== Protein composition of human blood plasma from people with ME/CFS and healthy controls ==

Blood plasma from adults with myalgic encephalomyelitis/chronic fatigue syndrome (ME/CFS) and from age- and sex-matched healthy volunteers was digested with trypsin and analysed by data-independent acquisition mass spectrometry. ME/CFS is a long-term illness of unknown cause marked by persistent fatigue that worsens after exertion. This page pools both groups to show what plasma contains.

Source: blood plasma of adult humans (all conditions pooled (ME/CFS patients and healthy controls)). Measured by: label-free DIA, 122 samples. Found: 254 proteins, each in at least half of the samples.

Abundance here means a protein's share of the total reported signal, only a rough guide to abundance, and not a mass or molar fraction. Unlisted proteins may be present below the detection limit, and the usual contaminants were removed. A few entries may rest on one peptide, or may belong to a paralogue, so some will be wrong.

ALB – Albumin [P02768]	22%
TF – Serotransferrin [P02787]	5.6%
APOA1 – Apolipoprotein A-I [P02647]	3.7%
A2M – Alpha-2-macroglobulin [P01023]	3.4%
HP – Haptoglobin [P00738]	3.4%
SERPINA1 – Alpha-1-antitrypsin [P01009]	3.3%
FGG – Fibrinogen gamma chain [P02679]	2.6%
IGKV3-20 – Immunoglobulin kappa variable 3-20 [P01619]	2.3%
FGB – Fibrinogen beta chain [P02675]	2.2%
C3 – Complement C3 [P01024]	2.2%
IGHA1 – Immunoglobulin heavy constant alpha 1 [P01876]	2.1%
IGKC – Immunoglobulin kappa constant [P01834]	2.1%
HPX – Hemopexin [P02790]	1.7%
FGA – Fibrinogen alpha chain [P02671]	1.6%
APOA4 – Apolipoprotein A-IV [P06727]	1.1%
SERPINA3 – Alpha-1-antichymotrypsin [P01011]	0.94%
IGKV3D-20 – Immunoglobulin kappa variable 3D-20 [A0A0C4DH25]	0.93%
APOA2 – Apolipoprotein A-II [P02652]	0.88%
IGKV4-1 – Immunoglobulin kappa variable 4-1 [P06312]	0.84%
CP – Ceruloplasmin [P00450]	0.78%
A1BG – Alpha-1B-glycoprotein [P04217]	0.74%
SERPING1 – Plasma protease C1 inhibitor [P05155]	0.73%
ORM1 – Alpha-1-acid glycoprotein 1 [P02763]	0.71%
HBB – Hemoglobin subunit beta [P68871]	0.7%
APOC3 – Apolipoprotein C-III [P02656]	0.63%
APOB – Apolipoprotein B-100 [P04114]	0.63%
KNG1 – Kininogen-1 [P01042]	0.59%
ITIH2 – Inter-alpha-trypsin inhibitor heavy chain H2 [P19823]	0.54%
IGHG2 – Immunoglobulin heavy constant gamma 2 [P01859]	0.53%
F2 – Prothrombin [P00734]	0.53%
IGLV1-47 – Immunoglobulin lambda variable 1-47 [P01700]	0.53%
IGHG3 – Immunoglobulin heavy constant gamma 3 [P01860]	0.51%
APOH – Beta-2-glycoprotein 1 [P02749]	0.5%
SERPINC1 – Antithrombin-III [P01008]	0.48%
C4BPA – C4b-binding protein alpha chain [P04003]	0.46%
CLU – Clusterin [P10909]	0.43%
HRG – Histidine-rich glycoprotein [P04196]	0.43%
CFH – Complement factor H [P08603]	0.42%
APOC2 – Apolipoprotein C-II [P02655]	0.42%
PLG – Plasminogen [P00747]	0.41%
GC – Vitamin D-binding protein [P02774]	0.41%
VTN – Vitronectin [P04004]	0.41%
IGHV3-7 – Immunoglobulin heavy variable 3-7 [P01780]	0.39%
IGKV3D-15 – Immunoglobulin kappa variable 3D-15 [A0A087WSY6]	0.37%
TTR – Transthyretin [P02766]	0.36%
AHSG – Alpha-2-HS-glycoprotein [P02765]	0.36%
ADARB1 – Double-stranded RNA-specific editase 1 [P78563]	0.35%, seen in 115 of 122
CFB – Complement factor B [P00751]	0.33%
FN1 – Fibronectin [P02751]	0.33%
ORM2 – Alpha-1-acid glycoprotein 2 [P19652]	0.33%
APOE – Apolipoprotein E [P02649]	0.32%
AMBP – Protein AMBP [P02760]	0.32%
SERPIND1 – Heparin cofactor 2 [P05546]	0.32%
ITIH4 – Inter-alpha-trypsin inhibitor heavy chain H4 [Q14624]	0.32%
ITIH1 – Inter-alpha-trypsin inhibitor heavy chain H1 [P19827]	0.31%
IGHV3-49 – Immunoglobulin heavy variable 3-49 [A0A0A0MS15]	0.3%
HBA1 – Hemoglobin subunit alpha [P69905]	0.29%
ATXN2L – Ataxin-2-like protein [Q8WWM7]	0.29%, seen in 118 of 122
IGHG4 – Immunoglobulin heavy constant gamma 4 [P01861]	0.28%
SAA4 – Serum amyloid A-4 protein [P35542]	0.27%
CCT7 – T-complex protein 1 subunit eta [Q99832]	0.26%, seen in 87 of 122
IGKV2-30 – Immunoglobulin kappa variable 2-30 [P06310]	0.26%, seen in 121 of 122
LRG1 – Leucine-rich alpha-2-glycoprotein [P02750]	0.26%
CEP135 – Centrosomal protein of 135 kDa [Q66GS9]	0.26%, seen in 119 of 122
AZGP1 – Zinc-alpha-2-glycoprotein [P25311]	0.25%
ALK – ALK tyrosine kinase receptor [Q9UM73]	0.25%, seen in 102 of 122
GSN – Gelsolin [P06396]	0.24%
RBP4 – Retinol-binding protein 4 [P02753]	0.23%
AGT – Angiotensinogen [P01019]	0.23%
AFM – Afamin [P43652]	0.22%
IGLV3-19 – Immunoglobulin lambda variable 3-19 [P01714]	0.22%
PON1 – Serum paraoxonase/arylesterase 1 [P27169]	0.22%
DNAH17 – Dynein axonemal heavy chain 17 [Q9UFH2]	0.21%, seen in 115 of 122
EEF2 – Elongation factor 2 [P13639]	0.2%
APOC1 – Apolipoprotein C-I [P02654]	0.19%
F12 – Coagulation factor XII [P00748]	0.17%
C4B – Complement C4-B [P0C0L5]	0.17%
C4A – Complement C4-A [P0C0L4]	0.17%
APOD – Apolipoprotein D [P05090]	0.17%
C9 – Complement component C9 [P02748]	0.16%
C1QB – Complement C1q subcomponent subunit B [P02746]	0.16%
C1QA – Complement C1q subcomponent subunit A [P02745]	0.15%
LUM – Lumican [P51884]	0.14%
KLKB1 – Plasma kallikrein [P03952]	0.14%
KCNQ4 – Potassium voltage-gated channel subfamily KQT member 4 [P56696]	0.14%, seen in 118 of 122
JCHAIN – Immunoglobulin J chain [P01591]	0.14%
PGLYRP2 – N-acetylmuramoyl-L-alanine amidase [Q96PD5]	0.13%
C7 – Complement component C7 [P10643]	0.13%
IGLV8-61 – Immunoglobulin lambda variable 8-61 [A0A075B6I0]	0.13%, seen in 118 of 122
CD5L – CD5 antigen-like [O43866]	0.13%
IGHV3-35 – Probable non-functional immunoglobulin heavy variable 3-35 [A0A0C4DH35]	0.13%
IGLV2-14 – Immunoglobulin lambda variable 2-14 [P01704]	0.13%, seen in 84 of 122
C1QC – Complement C1q subcomponent subunit C [P02747]	0.13%
SERPINF1 – Pigment epithelium-derived factor [P36955]	0.12%
C6 – Complement component C6 [P13671]	0.12%
PIEZO1 – Piezo-type mechanosensitive ion channel component 1 [Q92508]	0.12%, seen in 116 of 122
SERPINF2 – Alpha-2-antiplasmin [P08697]	0.12%
APOM – Apolipoprotein M [O95445]	0.11%
C5 – Complement C5 [P01031]	0.11%
F10 – Coagulation factor X [P00742]	0.11%
IGFALS – Insulin-like growth factor-binding protein complex acid labile subunit [P35858]	0.11%
GPX3 – Glutathione peroxidase 3 [P22352]	0.1%
HPR – Haptoglobin-related protein [P00739]	0.099%
PNPLA8 – Calcium-independent phospholipase A2-gamma [Q9NP80]	0.099%, seen in 114 of 122
IGLV1-51 – Immunoglobulin lambda variable 1-51 [P01701]	0.098%, seen in 120 of 122
ZSWIM9 – Uncharacterized protein ZSWIM9 [Q86XI8]	0.098%, seen in 113 of 122
SERPINA4 – Kallistatin [P29622]	0.098%
KRT18 – Keratin, type I cytoskeletal 18 [P05783]	0.096%, seen in 120 of 122
SELENOP – Selenoprotein P [P49908]	0.095%
C4BPB – C4b-binding protein beta chain [P20851]	0.094%
IGLV1-40 – Immunoglobulin lambda variable 1-40 [P01703]	0.094%
IGHM – Immunoglobulin heavy constant mu [P01871]	0.093%
CFI – Complement factor I [P05156]	0.093%
IGLV9-49 – Immunoglobulin lambda variable 9-49 [A0A0B4J1Y8]	0.09%, seen in 109 of 122
CPN2 – Carboxypeptidase N subunit 2 [P22792]	0.088%
APOF – Apolipoprotein F [Q13790]	0.088%
C1S – Complement C1s subcomponent [P09871]	0.087%
APOL1 – Apolipoprotein L1 [O14791]	0.087%
IGHV3-64D – Immunoglobulin heavy variable 3-64D [A0A0J9YX35]	0.084%
SERPINA7 – Thyroxine-binding globulin [P05543]	0.084%
C1R – Complement C1r subcomponent [P00736]	0.083%
SERPINA6 – Corticosteroid-binding globulin [P08185]	0.082%
BMS1 – Ribosome biogenesis protein BMS1 homolog [Q14692]	0.081%, seen in 118 of 122
CPN1 – Carboxypeptidase N catalytic chain [P15169]	0.081%
MACROD1 – ADP-ribose glycohydrolase MACROD1 [Q9BQ69]	0.08%, seen in 94 of 122
CLEC3B – Tetranectin [P05452]	0.078%
FCN3 – Ficolin-3 [O75636]	0.076%
IGKV1-17 – Immunoglobulin kappa variable 1-17 [P01599]	0.075%
C8G – Complement component C8 gamma chain [P07360]	0.075%
NOVA2 – RNA-binding protein Nova-2 [Q9UNW9]	0.074%, seen in 105 of 122
CFD – Complement factor D [P00746]	0.072%
IGHV5-51 – Immunoglobulin heavy variable 5-51 [A0A0C4DH38]	0.071%, seen in 121 of 122
PLEKHN1 – Pleckstrin homology domain-containing family N member 1 [Q494U1]	0.067%, seen in 110 of 122
C8B – Complement component C8 beta chain [P07358]	0.067%
GPLD1 – Phosphatidylinositol-glycan-specific phospholipase D [P80108]	0.067%
ECM1 – Extracellular matrix protein 1 [Q16610]	0.066%
CFHR2 – Complement factor H-related protein 2 [P36980]	0.066%, seen in 119 of 122
PROS1 – Vitamin K-dependent protein S [P07225]	0.066%
PAXBP1 – PAX3- and PAX7-binding protein 1 [Q9Y5B6]	0.066%, seen in 92 of 122
CFHR1 – Complement factor H-related protein 1 [Q03591]	0.066%, seen in 116 of 122
FBLN1 – Fibulin-1 [P23142]	0.065%
ATRN – Attractin [O75882]	0.064%
C2 – Complement C2 [P06681]	0.063%
C8A – Complement component C8 alpha chain [P07357]	0.061%
IGHV3-13 – Immunoglobulin heavy variable 3-13 [P01766]	0.059%
BTD – Biotinidase [P43251]	0.059%
IGLV7-46 – Immunoglobulin lambda variable 7-46 [A0A075B6I9]	0.058%, seen in 117 of 122
IGHV3-72 – Immunoglobulin heavy variable 3-72 [A0A0B4J1Y9]	0.057%
DNAJC2 – DnaJ homolog subfamily C member 2 [Q99543]	0.057%, seen in 89 of 122
SHBG – Sex hormone-binding globulin [P04278]	0.056%, seen in 120 of 122
LGALS3BP – Galectin-3-binding protein [Q08380]	0.056%
HBD – Hemoglobin subunit delta [P02042]	0.056%
N4BP2L2 – NEDD4-binding protein 2-like 2 [Q92802]	0.055%, seen in 108 of 122
LPA – Apolipoprotein(a) [P08519]	0.054%, seen in 121 of 122
CPB2 – Carboxypeptidase B2 [Q96IY4]	0.054%
BCHE – Cholinesterase [P06276]	0.054%
PZP – Pregnancy zone protein [P20742]	0.054%, seen in 99 of 122
IGHV3-15 – Immunoglobulin heavy variable 3-15 [A0A0B4J1V0]	0.053%
UCK1 – Uridine-cytidine kinase 1 [Q9HA47]	0.053%, seen in 106 of 122
IGHV6-1 – Immunoglobulin heavy variable 6-1 [A0A0B4J1U7]	0.052%, seen in 114 of 122
F9 – Coagulation factor IX [P00740]	0.052%
EXOC4 – Exocyst complex component 4 [Q96A65]	0.052%, seen in 90 of 122
IGHV3-38-3 – Probable non-functional immunoglobulin heavy variable 3-38-3 [P0DTE1]	0.051%, seen in 89 of 122
HGFAC – Hepatocyte growth factor activator serine protease [Q04756]	0.051%
F13B – Coagulation factor XIII B chain [P05160]	0.05%
IGHV1-2 – Immunoglobulin heavy variable 1-2 [P23083]	0.05%, seen in 119 of 122
BSN – Protein bassoon [Q9UPA5]	0.049%, seen in 92 of 122
NEPRO – Nucleolus and neural progenitor protein [Q6NW34]	0.049%, seen in 118 of 122
CHST9 – Carbohydrate sulfotransferase 9 [Q7L1S5]	0.048%, seen in 100 of 122
TIMM9 – Mitochondrial import inner membrane translocase subunit Tim9 [Q9Y5J7]	0.048%, seen in 93 of 122
HABP2 – Factor VII-activating protease [Q14520]	0.047%
IGF2 – Insulin-like growth factor 2 [P01344]	0.047%
ITIH3 – Inter-alpha-trypsin inhibitor heavy chain H3 [Q06033]	0.046%
RPS2 – Small ribosomal subunit protein uS5 [P15880]	0.046%, seen in 108 of 122
C1RL – Complement C1r subcomponent-like protein [Q9NZP8]	0.046%
IGHV3-64 – Immunoglobulin heavy variable 3-64 [A0A075B6Q5]	0.045%, seen in 108 of 122
SERPINA5 – Plasma serine protease inhibitor [P05154]	0.044%
CDH5 – Cadherin-5 [P33151]	0.044%, seen in 104 of 122
FCGR3A – Low affinity immunoglobulin gamma Fc region receptor III-A [P08637]	0.044%, seen in 105 of 122
LBP – Lipopolysaccharide-binding protein [P18428]	0.043%, seen in 120 of 122
F13A1 – Coagulation factor XIII A chain [P00488]	0.042%
GP1BA – Platelet glycoprotein Ib alpha chain [P07359]	0.042%, seen in 115 of 122
IGLV7-43 – Immunoglobulin lambda variable 7-43 [P04211]	0.042%, seen in 111 of 122
IGHV3-38 – Probable non-functional immunoglobulin heavy variable 3-38 [A0A0C4DH36]	0.041%
F11 – Coagulation factor XI [P03951]	0.041%
PPBP – Platelet basic protein [P02775]	0.041%, seen in 119 of 122
APCS – Serum amyloid P-component [P02743]	0.041%
TGFBI – Transforming growth factor-beta-induced protein ig-h3 [Q15582]	0.041%
SMTNL1 – Smoothelin-like protein 1 [A8MU46]	0.04%, seen in 79 of 122
NDUFV1-DT – Uncharacterized protein NDUFV1-DT [Q8NBR9]	0.04%, seen in 96 of 122
SERPINA10 – Protein Z-dependent protease inhibitor [Q9UK55]	0.039%
IGHV3-23 – Immunoglobulin heavy variable 3-23 [P01764]	0.038%, seen in 107 of 122
MASP1 – Mannan-binding lectin serine protease 1 [P48740]	0.038%, seen in 118 of 122
PROC – Vitamin K-dependent protein C [P04070]	0.038%, seen in 111 of 122
CNDP1 – Beta-Ala-His dipeptidase [Q96KN2]	0.037%, seen in 118 of 122
IGLL1 – Immunoglobulin lambda-like polypeptide 1 [P15814]	0.037%, seen in 108 of 122
IGKV1-16 – Immunoglobulin kappa variable 1-16 [P04430]	0.037%, seen in 118 of 122
IGKV1-5 – Immunoglobulin kappa variable 1-5 [P01602]	0.036%, seen in 119 of 122
IGLV3-21 – Immunoglobulin lambda variable 3-21 [P80748]	0.036%, seen in 70 of 122
LCAT – Phosphatidylcholine-sterol acyltransferase [P04180]	0.036%, seen in 121 of 122
CD44 – CD44 antigen [P16070]	0.036%, seen in 108 of 122
SAA1 – Serum amyloid A-1 protein [P0DJI8]	0.036%, seen in 87 of 122
IGLV2-18 – Immunoglobulin lambda variable 2-18 [A0A075B6J9]	0.035%, seen in 105 of 122
CA1 – Carbonic anhydrase 1 [P00915]	0.035%, seen in 114 of 122
C3AR1 – C3a anaphylatoxin chemotactic receptor [Q16581]	0.035%, seen in 83 of 122
IGLV3-27 – Immunoglobulin lambda variable 3-27 [P01718]	0.034%, seen in 121 of 122
VWF – von Willebrand factor [P04275]	0.033%, seen in 116 of 122
FETUB – Fetuin-B [Q9UGM5]	0.033%, seen in 119 of 122
F5 – Coagulation factor V [P12259]	0.032%, seen in 119 of 122
CD14 – Monocyte differentiation antigen CD14 [P08571]	0.032%, seen in 121 of 122
MYO16 – Unconventional myosin-XVI [Q9Y6X6]	0.03%, seen in 70 of 122
CFP – Properdin [P27918]	0.03%
PROZ – Vitamin K-dependent protein Z [P22891]	0.03%, seen in 86 of 122
CFHR4 – Complement factor H-related protein 4 [Q92496]	0.029%, seen in 92 of 122
BBS4 – BBSome complex member BBS4 [Q96RK4]	0.029%, seen in 76 of 122
CST3 – Cystatin-C [P01034]	0.029%, seen in 100 of 122
SPACA5 – Sperm acrosome-associated protein 5 [Q96QH8]	0.028%, seen in 106 of 122
B2M – Beta-2-microglobulin [P61769]	0.028%, seen in 107 of 122
ADIPOQ – Adiponectin [Q15848]	0.027%, seen in 100 of 122
ARMCX5 – Armadillo repeat-containing X-linked protein 5 [Q6P1M9]	0.026%, seen in 98 of 122
QSOX1 – Sulfhydryl oxidase 1 [O00391]	0.025%, seen in 92 of 122
IGKV3-11 – Immunoglobulin kappa variable 3-11 [P04433]	0.024%, seen in 93 of 122
PROCR – Endothelial protein C receptor [Q9UNN8]	0.024%, seen in 109 of 122
THBS1 – Thrombospondin-1 [P07996]	0.024%, seen in 92 of 122
CFHR5 – Complement factor H-related protein 5 [Q9BXR6]	0.024%, seen in 108 of 122
IGKV6-21 – Immunoglobulin kappa variable 6-21 [A0A0C4DH24]	0.023%, seen in 90 of 122
PRG4 – Proteoglycan 4 [Q92954]	0.023%, seen in 100 of 122
LYVE1 – Lymphatic vessel endothelial hyaluronic acid receptor 1 [Q9Y5Y7]	0.023%, seen in 85 of 122
TMEM212 – Transmembrane protein 212 [A6NML5]	0.022%, seen in 80 of 122
TIGD2 – Tigger transposable element-derived protein 2 [Q4W5G0]	0.022%, seen in 92 of 122
IGHV1-69 – Immunoglobulin heavy variable 1-69 [P01742]	0.021%, seen in 87 of 122
GBP7 – Guanylate-binding protein 7 [Q8N8V2]	0.021%, seen in 75 of 122
IGHV1-46 – Immunoglobulin heavy variable 1-46 [P01743]	0.02%, seen in 98 of 122
VASN – Vasorin [Q6EMK4]	0.019%, seen in 87 of 122
IGHV1-18 – Immunoglobulin heavy variable 1-18 [A0A0C4DH31]	0.018%, seen in 91 of 122
ZNF512 – Zinc finger protein 512 [Q96ME7]	0.018%, seen in 100 of 122
LYZ – Lysozyme C [P61626]	0.017%, seen in 79 of 122
PIGR – Polymeric immunoglobulin receptor [P01833]	0.017%, seen in 100 of 122
TFRC – Transferrin receptor protein 1 [P02786]	0.017%, seen in 92 of 122
RNF144A – E3 ubiquitin-protein ligase RNF144A [P50876]	0.015%, seen in 81 of 122
PEPD – Xaa-Pro dipeptidase [P12955]	0.015%, seen in 94 of 122
IGLV5-45 – Immunoglobulin lambda variable 5-45 [A0A087WSX0]	0.015%, seen in 75 of 122
CCAR2 – Cell cycle and apoptosis regulator protein 2 [Q8N163]	0.014%, seen in 85 of 122
CARD9 – Caspase recruitment domain-containing protein 9 [Q9H257]	0.014%, seen in 80 of 122
PCYOX1 – Prenylcysteine oxidase 1 [Q9UHG3]	0.013%, seen in 93 of 122
IGHV1-3 – Immunoglobulin heavy variable 1-3 [A0A0C4DH29]	0.013%, seen in 70 of 122
CPQ – Carboxypeptidase Q [Q9Y646]	0.012%, seen in 69 of 122
IGLV1-44 – Immunoglobulin lambda variable 1-44 [P01699]	0.012%, seen in 87 of 122
DHX29 – ATP-dependent RNA helicase DHX29 [Q7Z478]	0.01%, seen in 85 of 122
IGHV3-74 – Immunoglobulin heavy variable 3-74 [A0A0B4J1X5]	0.01%, seen in 82 of 122
IGHV2-5 – Immunoglobulin heavy variable 2-5 [P01817]	0.008%, seen in 64 of 122
APMAP – Adipocyte plasma membrane-associated protein [Q9HDC9]	0.0066%, seen in 61 of 122
IGHV3-73 – Immunoglobulin heavy variable 3-73 [A0A0B4J1V6]	0.0065%, seen in 63 of 122
EFEMP1 – EGF-containing fibulin-like extracellular matrix protein 1 [Q12805]	0.0063%, seen in 69 of 122

Albumin leads the list, followed by transferrin, apolipoprotein A-I, alpha-2-macroglobulin, haptoglobin, alpha-1-antitrypsin, fibrinogen chains, complement C3 and immunoglobulins, so low-abundance signalling proteins are largely out of reach. Values are each protein's share of the total signal, not concentrations. Hemoglobin beta is detected, probably reflecting some red cell lysis during blood handling.